**aspS, Aspartate--tRNA ligase in Clostridioides difficile**

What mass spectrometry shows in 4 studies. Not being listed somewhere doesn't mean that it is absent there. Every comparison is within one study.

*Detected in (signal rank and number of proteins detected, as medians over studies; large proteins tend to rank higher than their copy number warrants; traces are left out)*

spores [rank 83 of 1100 (1 study)]
cultured cells (Clostridioides difficile with Agathobacter rectalis) [rank 160 of 1700 (1 study)]
cultured cells [rank 220 of 1600 (3 studies, 100 to 250)]